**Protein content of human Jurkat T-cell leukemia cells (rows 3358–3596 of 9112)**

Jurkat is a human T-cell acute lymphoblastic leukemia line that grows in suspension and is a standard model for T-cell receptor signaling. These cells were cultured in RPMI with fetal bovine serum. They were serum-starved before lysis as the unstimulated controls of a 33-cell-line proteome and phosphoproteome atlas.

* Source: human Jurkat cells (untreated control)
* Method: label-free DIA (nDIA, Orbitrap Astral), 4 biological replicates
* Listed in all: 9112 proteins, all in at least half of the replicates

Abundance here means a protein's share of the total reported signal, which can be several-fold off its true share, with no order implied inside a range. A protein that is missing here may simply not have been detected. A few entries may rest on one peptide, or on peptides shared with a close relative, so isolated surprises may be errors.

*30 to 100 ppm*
symbol	description
AACS	Acetoacetyl-CoA synthetase
AAK1	AP2-associated protein kinase 1
AAMDC	Mth938 domain-containing protein
ABI1	Abl interactor 1
ACSL1	Long-chain-fatty-acid--CoA ligase 1
ADD3	Gamma-adducin
ADO	2-aminoethanethiol dioxygenase
AGO1	Protein argonaute-1
AGO2	Protein argonaute-2
AKAP8	A-kinase anchor protein 8
ALG6	Dolichyl pyrophosphate Man9GlcNAc2 alpha-1,3-glucosyltransferase
ANAPC1	Anaphase-promoting complex subunit 1
ANAPC4	Anaphase-promoting complex subunit 4
ANKRD28	Serine/threonine-protein phosphatase 6 regulatory ankyrin repeat subunit A
AP3B2	AP-3 complex subunit beta-2
ARAF	Serine/threonine-protein kinase A-Raf
ARHGAP35	Rho GTPase-activating protein 35
ARHGAP9	Rho GTPase-activating protein 9
ASRGL1	Isoaspartyl peptidase/L-asparaginase
ATP6V1C2	V-type proton ATPase subunit C 2
ATP6V1D	V-type proton ATPase subunit D
ATP7A	Copper-transporting ATPase 1
AVL9	Late secretory pathway protein AVL9 homolog
BAZ1A	Bromodomain adjacent to zinc finger domain protein 1A
BCL2L1	Bcl-2-like protein 1
BICD2	Protein bicaudal D homolog 2
BNIP3	BCL2/adenovirus E1B 19 kDa protein-interacting protein 3
BOD1L1	Biorientation of chromosomes in cell division protein 1-like 1
BUB1B	Mitotic checkpoint serine/threonine-protein kinase BUB1 beta
C1orf52	UPF0690 protein C1orf52
C5orf22	UPF0489 protein C5orf22
CA8	Carbonic anhydrase-related protein
CARNMT1	Carnosine N-methyltransferase
CC2D1A	Coiled-coil and C2 domain-containing protein 1A
CCDC59	Thyroid transcription factor 1-associated protein 26
CCDC93	Coiled-coil domain-containing protein 93
CCZ1B/CCZ1	Vacuolar fusion protein CCZ1 homolog B
CDC16	Cell division cycle protein 16 homolog
CDC40	Pre-mRNA-processing factor 17
CDCA5	Sororin
CEP43	Centrosomal protein 43
CFAP298	Cilia- and flagella-associated protein 298
CGN	Cingulin
CHEK1	Serine/threonine-protein kinase Chk1
CNOT6	CCR4-NOT transcription complex subunit 6
COG2	Conserved oligomeric Golgi complex subunit 2
COMMD3	COMM domain-containing protein 3
COX15	Heme A synthase COX15
COX7A2L	Cytochrome c oxidase subunit 7A2-like, mitochondrial
CSNK1D	Casein kinase I isoform delta
CUL5	Cullin-5
CWC27	Spliceosome-associated protein CWC27 homolog
CYBC1	Cytochrome b-245 chaperone 1
DCTN5	Dynactin subunit 5
DCUN1D1	DCN1-like protein 1
DHX33	ATP-dependent RNA helicase DHX33
DHX57	Putative ATP-dependent RNA helicase DHX57
DNASE2	Deoxyribonuclease-2-alpha
DOCK9	Dedicator of cytokinesis protein 9
DPP7	Dipeptidyl peptidase 2
DYNLT1	Dynein light chain Tctex-type 1
EEFSEC	Selenocysteine-specific elongation factor
EIF2D	Eukaryotic translation initiation factor 2D
ELMOD2	ELMO domain-containing protein 2
ELOVL5	Very long chain fatty acid elongase 5
ERBIN	Erbin
ERCC2	General transcription and DNA repair factor IIH helicase subunit XPD
ERCC3	General transcription and DNA repair factor IIH helicase/translocase subunit XPB
EXOC5	Exocyst complex component 5
FANCD2	Fanconi anemia group D2 protein
FBXL18	F-box/LRR-repeat protein 18
FERMT1	Fermitin family homolog 1
FHL2	Four and a half LIM domains protein 2
FIBP	Acidic fibroblast growth factor intracellular-binding protein
FMR1	Fragile X messenger ribonucleoprotein 1
FRYL	Protein furry homolog-like
FTH1	Ferritin heavy chain
GALNT1	Polypeptide N-acetylgalactosaminyltransferase 1
GAMT	Guanidinoacetate N-methyltransferase
GBP1	Guanylate-binding protein 1
GOLGA7	Golgin subfamily A member 7
GPAA1	GPI-anchor transamidase component GPAA1
GSTM5	Glutathione S-transferase Mu 5
HAUS4	HAUS augmin-like complex subunit 4
HCCS	Holocytochrome c-type synthase
HEXIM1	Protein HEXIM1
HIF1AN	Hypoxia-inducible factor 1-alpha inhibitor
HIP1R	Huntingtin-interacting protein 1-related protein
HMCES	Abasic site processing protein HMCES
HMGN5	High mobility group nucleosome-binding domain-containing protein 5
HSD17B8	(3R)-3-hydroxyacyl-CoA dehydrogenase
IFT27	Intraflagellar transport protein 27 homolog
IREB2	Iron-responsive element-binding protein 2
ISCU	Iron-sulfur cluster assembly enzyme ISCU
ITK	Tyrosine-protein kinase ITK/TSK
ITPK1	Inositol-tetrakisphosphate 1-kinase
KIF20A	Kinesin-like protein KIF20A
KIN	DNA/RNA-binding protein KIN17
KRT35	Keratin, type I cuticular Ha5
LAGE3	EKC/KEOPS complex subunit LAGE3
LARP7	La-related protein 7
LIN7C	Protein lin-7 homolog C
LMAN2L	VIP36-like protein
LPXN	Leupaxin
LRSAM1	E3 ubiquitin-protein ligase LRSAM1
LYSMD2	LysM and putative peptidoglycan-binding domain-containing protein 2
MAN2A1	Alpha-mannosidase 2
MAP2K6	Dual specificity mitogen-activated protein kinase kinase 6
MCOLN3	Mucolipin-3
MED12	Mediator of RNA polymerase II transcription subunit 12
MED27	Mediator of RNA polymerase II transcription subunit 27
MED28	Mediator of RNA polymerase II transcription subunit 28
METTL26	Methyltransferase-like 26
MFN1	Mitofusin-1
MGMT	Methylated-DNA--protein-cysteine methyltransferase
MT-ND1	NADH-ubiquinone oxidoreductase chain 1
MTHFR	Methylenetetrahydrofolate reductase (NADPH)
MVB12A	Multivesicular body subunit 12A
MVK	Mevalonate kinase
NBAS	NBAS subunit of NRZ tethering complex
NCAPG2	Condensin-2 complex subunit G2
NDC80	Kinetochore protein NDC80 homolog
NDUFA7	NADH dehydrogenase [ubiquinone] 1 alpha subcomplex subunit 7
NDUFS6	NADH dehydrogenase [ubiquinone] iron-sulfur protein 6, mitochondrial
NISCH	Nischarin
NKIRAS2	NF-kappa-B inhibitor-interacting Ras-like protein 2
NVL	Nuclear valosin-containing protein-like
ORC3	Origin recognition complex subunit 3
PALLD	Palladin
PDF	Peptide deformylase, mitochondrial
PELO	Protein pelota homolog
PGM2L1	Glucose 1,6-bisphosphate synthase
PGM3	Phosphoacetylglucosamine mutase
PHF8	Histone lysine demethylase PHF8
PIK3R1	Phosphatidylinositol 3-kinase regulatory subunit alpha
PNPLA6	Patatin-like phospholipase domain-containing protein 6
PODXL	Podocalyxin
POGZ	Pogo transposable element with ZNF domain
POLR3A	DNA-directed RNA polymerase III subunit RPC1
POMP	Proteasome maturation protein
PPP1R9B	Neurabin-2
PPWD1	Peptidylprolyl isomerase domain and WD repeat-containing protein 1
PRCP	Lysosomal Pro-X carboxypeptidase
PRKAR2A	cAMP-dependent protein kinase type II-alpha regulatory subunit
PRKCB	Protein kinase C beta type
PRORP	Mitochondrial ribonuclease P catalytic subunit
PUDP	Pseudouridine-5'-phosphatase
PURB	Transcriptional regulator protein Pur-beta
PWWP4	Putative PWWP domain-containing DNA repair factor 4
QNG1	Queuosine 5'-phosphate N-glycosylase/hydrolase
RAB22A	Ras-related protein Rab-22A
RAB3GAP1	Rab3 GTPase-activating protein catalytic subunit
RAB6D	Ras-related protein Rab-6D
RAD18	E3 ubiquitin-protein ligase RAD18
RAF1	RAF proto-oncogene serine/threonine-protein kinase
RARS2	Probable arginine--tRNA ligase, mitochondrial
RBM33	RNA-binding protein 33
RCOR3	REST corepressor 3
REPS1	RalBP1-associated Eps domain-containing protein 1
RFK	Riboflavin kinase
RFXAP	Regulatory factor X-associated protein
RPP38	Ribonuclease P protein subunit p38
RPS19BP1	Active regulator of SIRT1
RPS6KB1	Ribosomal protein S6 kinase beta-1
RTF2	Replication termination factor 2
SAMD1	Sterile alpha motif domain-containing protein 1
SCAF4	SR-related and CTD-associated factor 4
SCAMP1	Secretory carrier-associated membrane protein 1
SCARB2	Lysosome membrane protein 2
SCFD2	Sec1 family domain-containing protein 2
SDAD1	Protein SDA1 homolog
SEC24A	Protein transport protein Sec24A
SGTB	Small glutamine-rich tetratricopeptide repeat-containing protein beta
SHPK	Sedoheptulokinase
SIGMAR1	Sigma non-opioid intracellular receptor 1
SLC1A4	Neutral amino acid transporter A
SLC25A13	Electrogenic aspartate/glutamate antiporter SLC25A13, mitochondrial
SLC35A2	UDP-galactose translocator
SLC38A5	Sodium-coupled neutral amino acid transporter 5
SLC7A1	High affinity cationic amino acid transporter 1
SMARCAD1	SWI/SNF-related matrix-associated actin-dependent regulator of chromatin subfamily A containing DEAD/H box 1
SNX29	Sorting nexin-29
SORT1	Sortilin
SPDL1	Protein Spindly
SPTLC1	Serine palmitoyltransferase 1
SSU72	RNA polymerase II subunit A C-terminal domain phosphatase SSU72
STARD7	StAR-related lipid transfer protein 7, mitochondrial
STK10	Serine/threonine-protein kinase 10
STK3	Serine/threonine-protein kinase 3
STRN3	Striatin-3
STX4	Syntaxin-4
SUGP2	SURP and G-patch domain-containing protein 2
TAB1	TGF-beta-activated kinase 1 and MAP3K7-binding protein 1
TAF9	Transcription initiation factor TFIID subunit 9
TAMM41	Phosphatidate cytidylyltransferase, mitochondrial
TANGO2	Transport and Golgi organization protein 2 homolog
TBC1D13	TBC1 domain family member 13
TBC1D4	TBC1 domain family member 4
TBP	TATA-box-binding protein
TCAF1	TRPM8 channel-associated factor 1
TENT4B	Terminal nucleotidyltransferase 4B
THOC7	THO complex subunit 7
TIMELESS	Protein timeless homolog
TKFC	Triokinase/FMN cyclase
TMED1	Transmembrane emp24 domain-containing protein 1
TMED4	Transmembrane emp24 domain-containing protein 4
TMEM106B	Transmembrane protein 106B
TMEM11	Transmembrane protein 11, mitochondrial
TMEM30A	Cell cycle control protein 50A
TOLLIP	Toll-interacting protein
TRAF3IP3	TRAF3-interacting JNK-activating modulator
TRAPPC4	Trafficking protein particle complex subunit 4
TRAV8-2/TRAV8-4	T cell receptor alpha variable 8-2
TRIM56	E3 ubiquitin-protein ligase TRIM56
TRIP4	Activating signal cointegrator 1
TTF2	Transcription termination factor 2
TXNL4A	Thioredoxin-like protein 4A
UCKL1	Uridine-cytidine kinase-like 1
UPF3B	Regulator of nonsense transcripts 3B
UTP14C	U3 small nucleolar RNA-associated protein 14 homolog C
VCF1	Protein VCF1
VCPIP1	Deubiquitinating protein VCPIP1
VMP1	Vacuole membrane protein 1
VPS11	Vacuolar protein sorting-associated protein 11 homolog
VPS28	Vacuolar protein sorting-associated protein 28 homolog
VPS35L	VPS35 endosomal protein-sorting factor-like
VPS36	Vacuolar protein-sorting-associated protein 36
VPS51	Vacuolar protein sorting-associated protein 51 homolog
WDR6	tRNA (34-2'-O)-methyltransferase regulator WDR6
WDR89	WD repeat-containing protein 89
WTAP	Pre-mRNA-splicing regulator WTAP
WWP1	NEDD4-like E3 ubiquitin-protein ligase WWP1
YIPF4	Protein YIPF4
YIPF5	Protein YIPF5
ZAP70	Tyrosine-protein kinase ZAP-70
ZC3H13	Zinc finger CCCH domain-containing protein 13
ZCCHC8	Zinc finger CCHC domain-containing protein 8
ZFYVE19	Abscission/NoCut checkpoint regulator
ZNHIT2	Zinc finger HIT domain-containing protein 2